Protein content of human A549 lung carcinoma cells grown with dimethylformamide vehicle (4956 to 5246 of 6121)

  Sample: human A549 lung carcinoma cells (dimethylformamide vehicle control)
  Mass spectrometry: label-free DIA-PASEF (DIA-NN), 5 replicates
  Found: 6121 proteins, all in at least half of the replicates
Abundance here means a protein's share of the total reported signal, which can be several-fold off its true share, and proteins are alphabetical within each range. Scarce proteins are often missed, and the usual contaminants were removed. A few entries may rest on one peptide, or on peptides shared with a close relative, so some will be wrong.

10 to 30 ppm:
  ACAP2 – Arf-GAP with coiled-coil, ANK repeat and PH domain-containing protein 2
  ALG10 – Dol-P-Glc:Glc(2)Man(9)GlcNAc(2)-PP-Dol alpha-1,2-glucosyltransferase
  ANKIB1 – Ankyrin repeat and IBR domain-containing protein 1
  ANKRD27 – Ankyrin repeat domain-containing protein 27
  ANLN – Anillin
  ANTKMT – Adenine nucleotide translocase lysine N-methyltransferase
  AP4B1 – AP-4 complex subunit beta-1
  AP4S1 – AP-4 complex subunit sigma-1
  APBB1 – Amyloid beta precursor protein binding family B member 1
  ARGLU1 – Arginine and glutamate-rich protein 1
  ARHGEF18 – Rho guanine nucleotide exchange factor 18
  ARID1B – AT-rich interactive domain-containing protein 1B
  ARMC10 – Armadillo repeat-containing protein 10
  ARMC6 – Armadillo repeat-containing protein 6
  ARSD – Arylsulfatase D
  AS3MT – Arsenite methyltransferase
  ATG10 – Ubiquitin-like-conjugating enzyme ATG10
  ATL2 – Atlastin-2
  ATP2C1 – Calcium-transporting ATPase type 2C member 1
  AURKB – Aurora kinase B
  B3GALT6 – Beta-1,3-galactosyltransferase 6
  B4GALT4 – Beta-1,4-galactosyltransferase 4
  BAG1 – BAG family molecular chaperone regulator 1
  BAG4 – BAG family molecular chaperone regulator 4
  BCAS1 – Breast carcinoma-amplified sequence 1
  BCL2L1 – Bcl-2-like protein 1
  BCL3 – B-cell lymphoma 3 protein
  BICD2 – Protein bicaudal D homolog 2
  CA2 – Carbonic anhydrase 2
  CACUL1 – CDK2-associated and cullin domain-containing protein 1
  CAMK1 – Calcium/calmodulin-dependent protein kinase type 1
  CAMLG – Guided entry of tail-anchored proteins factor CAMLG
  CBX4 – E3 SUMO-protein ligase CBX4
  CC2D1B – Coiled-coil and C2 domain-containing protein 1B
  CD99 – CD99 antigen
  CDK13 – Cyclin-dependent kinase 13
  CENPC – Centromere protein C
  CEP41 – Centrosomal protein of 41 kDa
  CEP89 – Centrosomal protein of 89 kDa
  CGN – Cingulin
  CHD6 – Chromodomain-helicase-DNA-binding protein 6
  CHD9 – Chromodomain-helicase-DNA-binding protein 9
  CHEK1 – Serine/threonine-protein kinase Chk1
  CHST7 – Carbohydrate sulfotransferase 7
  CKB – Creatine kinase B-type
  CLCC1 – Chloride channel CLIC-like protein 1
  CNNM1 – Metal transporter CNNM1
  CNOT10 – CCR4-NOT transcription complex subunit 10
  CNPY4 – Protein canopy homolog 4
  COQ3 – Ubiquinone biosynthesis O-methyltransferase, mitochondrial
  CPEB4 – Cytoplasmic polyadenylation element-binding protein 4
  CRCP – DNA-directed RNA polymerase III subunit RPC9
  CRYL1 – Lambda-crystallin homolog
  CRYM – Ketimine reductase mu-crystallin
  CSRP2 – Cysteine and glycine-rich protein 2
  CTU1 – Cytoplasmic tRNA 2-thiolation protein 1
  CYB5R4 – Cytochrome b5 reductase 4
  CYP20A1 – Cytochrome P450 20A1
  DCAF11 – DDB1- and CUL4-associated factor 11
  DCAKD – Dephospho-CoA kinase domain-containing protein
  DCP1A – mRNA-decapping enzyme 1A
  DDX60 – Probable ATP-dependent RNA helicase DDX60
  DENND6A – Protein DENND6A
  DEPDC5 – GATOR1 complex protein DEPDC5
  DHRS2 – Dehydrogenase/reductase SDR family member 2, mitochondrial
  DHX40 – Probable ATP-dependent RNA helicase DHX40
  DMAP1 – DNA methyltransferase 1-associated protein 1
  DNAAF2 – Protein kintoun
  DNAJC17 – DnaJ homolog subfamily C member 17
  DNAJC21 – DnaJ homolog subfamily C member 21
  DOCK6 – Dedicator of cytokinesis protein 6
  DPYSL4 – Dihydropyrimidinase-related protein 4
  DTX3L – E3 ubiquitin-protein ligase DTX3L
  DYNLT3 – Dynein light chain Tctex-type 3
  EFR3A – Protein EFR3 homolog A
  ELP4 – Elongator complex protein 4
  EPG5 – Ectopic P granules protein 5 homolog
  ERGIC3 – Endoplasmic reticulum-Golgi intermediate compartment protein 3
  ERICH5 – Glutamate-rich protein 5
  FAAP100 – Fanconi anemia core complex-associated protein 100
  FAM177A1 – Protein FAM177A1
  FAM8A1 – Protein FAM8A1
  FBXO2 – F-box only protein 2
  FBXO6 – F-box only protein 6
  FEM1B – Protein fem-1 homolog B
  FGD4 – FYVE, RhoGEF and PH domain-containing protein 4
  FGD6 – FYVE, RhoGEF and PH domain-containing protein 6
  FGFR1 – Fibroblast growth factor receptor 1
  FIBP – Acidic fibroblast growth factor intracellular-binding protein
  FRYL – FRY like transcription coactivator
  FTSJ1 – tRNA (cytidine(32)/guanosine(34)-2'-O)-methyltransferase
  G6PC3 – Glucose-6-phosphatase 3
  GBP3 – Guanylate-binding protein 3
  GFPT2 – Glutamine--fructose-6-phosphate aminotransferase [isomerizing] 2
  GIGYF1 – GRB10-interacting GYF protein 1
  GNL3L – Guanine nucleotide-binding protein-like 3-like protein
  GPT2 – Alanine aminotransferase 2
  GSTM2 – Glutathione S-transferase Mu 2
  GTF2H2C – General transcription factor IIH subunit 2-like protein
  GUK1 – Guanylate kinase
  H1-0 – Histone H1.0
  HAUS8 – HAUS augmin-like complex subunit 8
  HMGXB3 – HMG domain-containing protein 3
  HMGXB4 – HMG domain-containing protein 4
  IFT122 – Intraflagellar transport protein 122 homolog
  IL17RC – Interleukin-17 receptor C
  INAVA – Innate immunity activator
  ING5 – Inhibitor of growth protein 5
  INO80E – INO80 complex subunit E
  INTS8 – Integrator complex subunit 8
  ITPRIP – Inositol 1,4,5-trisphosphate receptor-interacting protein
  KDM5A – Lysine-specific demethylase 5A
  KIAA1671 – Uncharacterized protein KIAA1671
  KIF14 – Kinesin-like protein KIF14
  KIF20A – Kinesin-like protein KIF20A
  KIF2C – Kinesin-like protein KIF2C
  KIFAP3 – Kinesin-associated protein 3
  KRTCAP2 – Dolichyl-diphosphooligosaccharide--protein glycosyltransferase subunit KCP2
  KTI12 – Protein KTI12 homolog
  LCN2 – Neutrophil gelatinase-associated lipocalin
  LDAH – Lipid droplet-associated hydrolase
  LDB1 – LIM domain-binding protein 1
  LLGL1 – Lethal(2) giant larvae protein homolog 1
  LMF2 – Lipase maturation factor 2
  LRP10 – Low-density lipoprotein receptor-related protein 10
  LRRC14 – Leucine-rich repeat-containing protein 14
  LRRC28 – Leucine-rich repeat-containing protein 28
  LSM6 – U6 snRNA-associated Sm-like protein LSm6
  MAP1LC3B2 – Microtubule-associated protein 1 light chain 3 beta 2
  MAP4K4 – non-specific serine/threonine protein kinase
  MAPKAPK2 – MAP kinase-activated protein kinase 2
  MBLAC2 – Acyl-coenzyme A thioesterase MBLAC2
  MED13 – Mediator of RNA polymerase II transcription subunit 13
  MED13L – Mediator of RNA polymerase II transcription subunit 13-like
  MED8 – Mediator of RNA polymerase II transcription subunit 8
  METTL2B – tRNA N(3)-cytidine methyltransferase METTL2B
  MFN1 – Mitofusin-1
  MFSD1 – Lysosomal dipeptide transporter MFSD1
  MGRN1 – E3 ubiquitin-protein ligase MGRN1
  Mgu – Uroporphyrinogen-III synthase
  MINDY3 – Ubiquitin carboxyl-terminal hydrolase MINDY-3
  MIS12 – Protein MIS12 homolog
  MIS18BP1 – Mis18-binding protein 1
  MLH1 – DNA mismatch repair protein Mlh1
  MMGT1 – ER membrane protein complex subunit 5
  MMP7 – Matrilysin
  MON1B – Vacuolar fusion protein MON1 homolog B
  MPC2 – Mitochondrial pyruvate carrier 2
  MRPL48 – Large ribosomal subunit protein mL48
  MT1X – Metallothionein-1X
  MTERF4 – Transcription termination factor 4, mitochondrial
  MTMR6 – Myotubularin related protein 6
  MUC13 – Mucin-13
  MYO9A – Unconventional myosin-IXa
  NAA16 – N-alpha-acetyltransferase 16, NatA auxiliary subunit
  NAA38 – N-alpha-acetyltransferase 38, NatC auxiliary subunit
  NCBP3 – Nuclear cap-binding protein subunit 3
  NDUFA6 – NADH dehydrogenase [ubiquinone] 1 alpha subcomplex subunit 6
  NDUFS6 – NADH dehydrogenase [ubiquinone] iron-sulfur protein 6, mitochondrial
  NEDD1 – Protein NEDD1
  NEDD9 – Enhancer of filamentation 1
  NGRN – Neugrin
  NOL7 – U3 small nucleolar RNA-associated protein NOL7
  NR2C2AP – Nuclear receptor 2C2-associated protein
  NSMAF – Protein FAN
  NUDT14 – Uridine diphosphate glucose pyrophosphatase NUDT14
  NUDT3 – Diphosphoinositol polyphosphate phosphohydrolase 1
  OGFOD3 – 2-oxoglutarate and iron-dependent oxygenase domain-containing protein 3
  ORC5 – Origin recognition complex subunit 5
  OSBPL3 – Oxysterol-binding protein-related protein 3
  P2RX4 – P2X purinoceptor 4
  P4HTM – Transmembrane prolyl 4-hydroxylase
  PABIR2 – PABIR family member 2
  PALD1 – Paladin
  PATZ1 – POZ-, AT hook-, and zinc finger-containing protein 1
  PCGF6 – Polycomb group RING finger protein 6
  PDE4D – 3',5'-cyclic-AMP phosphodiesterase 4D
  PDE8A – High affinity cAMP-specific and IBMX-insensitive 3',5'-cyclic phosphodiesterase 8A
  PDRG1 – p53 and DNA damage-regulated protein 1
  PHLDA1 – Pleckstrin homology-like domain family A member 1
  PI4KB – Phosphatidylinositol 4-kinase beta
  PIK3C2B – Phosphatidylinositol 4-phosphate 3-kinase C2 domain-containing subunit beta
  PIK3CB – Phosphatidylinositol 4,5-bisphosphate 3-kinase catalytic subunit beta isoform
  PLEKHA1 – Pleckstrin homology domain containing A1
  PLEKHM1 – Pleckstrin homology domain-containing family M member 1
  PLPP6 – Polyisoprenoid diphosphate/phosphate phosphohydrolase PLPP6
  PLSCR1 – Phospholipid scramblase 1
  PMS2 – Mismatch repair endonuclease PMS2
  POLA1 – DNA polymerase alpha catalytic subunit
  PPFIA1 – Liprin-alpha-1
  PPFIBP2 – Liprin-beta-2
  PPP1R21 – Protein phosphatase 1 regulatory subunit 21
  PPP1R9A – Neurabin-1
  PPP2R2D – Serine/threonine-protein phosphatase 2A 55 kDa regulatory subunit B delta isoform
  PRC1 – Protein regulator of cytokinesis 1
  PSEN1 – Presenilin-1
  PSMG1 – Proteasome assembly chaperone 1
  PSMG4 – Proteasome assembly chaperone 4
  PTRH1 – Peptidyl-tRNA hydrolase
  PUS7L – Pseudouridylate synthase PUS7L
  RAB5B – Ras-related protein Rab-5B
  RAD54B – DNA repair and recombination protein RAD54B
  RAD54L2 – Helicase ARIP4
  RAPGEF6 – Rap guanine nucleotide exchange factor 6
  RASAL2 – RAS protein activator like 2
  RBPJ – Recombining binding protein suppressor of hairless
  RBSN – Rabenosyn-5
  RETREG2 – Reticulophagy regulator 2
  RHBDF2 – Inactive rhomboid protein 2
  RIN1 – Ras and Rab interactor 1
  RIOK2 – Serine/threonine-protein kinase RIO2
  RNF141 – RING finger protein 141
  RNGTT – mRNA-capping enzyme
  RPL26L1 – Ribosomal protein uL24-like
  RPP25 – Ribonuclease P protein subunit p25
  RPS6KA1 – Ribosomal protein S6 kinase alpha-1
  SACS – Sacsin
  SBF1 – Myotubularin-related protein 5
  SCAF1 – Splicing factor, arginine/serine-rich 19
  SCML2 – Sex comb on midleg-like protein 2
  SDAD1 – Protein SDA1 homolog
  SEC61G – Protein transport protein Sec61 subunit gamma
  SECISBP2 – Selenocysteine insertion sequence-binding protein 2
  SFXN4 – Sideroflexin-4
  SIN3B – Paired amphipathic helix protein Sin3b
  SLC25A15 – Mitochondrial ornithine transporter 1
  SLC2A3 – Solute carrier family 2, facilitated glucose transporter member 3
  SLC38A9 – Neutral amino acid transporter 9
  SLC45A4 – Solute carrier family 45 member 4
  SLC9A6 – Sodium/hydrogen exchanger 6
  SLU7 – Pre-mRNA-splicing factor SLU7
  SMG6 – Telomerase-binding protein EST1A
  SNAP47 – Synaptosomal-associated protein 47
  SNRNP35 – U11/U12 small nuclear ribonucleoprotein 35 kDa protein
  SPC25 – Kinetochore protein Spc25
  SPECC1L – Cytospin-A
  SSNA1 – Microtubule nucleation factor SSNA1
  STK3 – Serine/threonine-protein kinase 3
  STK32C – Serine/threonine-protein kinase 32C
  STYX – Serine/threonine/tyrosine-interacting protein
  SUFU – Suppressor of fused homolog
  SYTL2 – Synaptotagmin-like protein 2
  TANGO6 – Transport and Golgi organization protein 6 homolog
  TARBP2 – RISC-loading complex subunit TARBP2
  TASP1 – Threonine aspartase 1
  TBC1D10B – TBC1 domain family member 10B
  TEP1 – Telomerase protein component 1
  TEPSIN – AP-4 complex accessory subunit Tepsin
  TEX2 – Testis-expressed protein 2
  THAP12 – 52 kDa repressor of the inhibitor of the protein kinase
  THSD7A – Thrombospondin type-1 domain-containing protein 7A
  THUMPD2 – U6 snRNA (guanine-N(2))-methyltransferase THUMPD2
  TJAP1 – Tight junction-associated protein 1
  TLCD1 – TLC domain-containing protein 1
  TMEM143 – Transmembrane protein 143
  TMEM161A – Transmembrane protein 161A
  TMEM168 – Transmembrane protein 168
  TMEM219 – Insulin-like growth factor-binding protein 3 receptor
  TMEM230 – Transmembrane protein 230
  TMEM260 – Protein O-mannosyl-transferase TMEM260
  TMEM9B – Transmembrane protein 9B
  TNPO2 – Transportin-2
  TOE1 – Target of EGR1 protein 1
  TPX2 – Targeting protein for Xklp2
  TRAPPC12 – Trafficking protein particle complex subunit 12
  TRAPPC5 – Trafficking protein particle complex subunit 5
  TRAPPC6B – Trafficking protein particle complex subunit 6B
  TRIP11 – Thyroid receptor-interacting protein 11
  TSC22D1 – TSC22 domain family protein 1
  TSPAN3 – Tetraspanin-3
  TTI2 – TELO2-interacting protein 2
  TXNL4B – Thioredoxin-like protein 4B
  TYMP – Thymidine phosphorylase
  UGT1A7 – UDP-glucuronosyltransferase 1A7
  ULK1 – Serine/threonine-protein kinase ULK1
  ULK3 – Serine/threonine-protein kinase ULK3
  UXS1 – UDP-glucuronic acid decarboxylase 1
  VPS11 – Vacuolar protein sorting-associated protein 11 homolog
  WAPL – Wings apart-like protein homolog
  WASH3P – Putative WAS protein family homolog 3
  WDR6 – tRNA (34-2'-O)-methyltransferase regulator WDR6
  WDR91 – WD repeat-containing protein 91
  WIZ – Protein Wiz
  XRCC4 – DNA repair protein XRCC4
  ZBTB2 – Zinc finger and BTB domain-containing protein 2
  ZDHHC17 – Palmitoyltransferase ZDHHC17
  ZDHHC20 – Palmitoyltransferase ZDHHC20
  ZFAND6 – AN1-type zinc finger protein 6
  ZMAT5 – Zinc finger matrin-type protein 5
  ZNF346 – Zinc finger protein 346
  ZNHIT3 – Zinc finger HIT domain-containing protein 3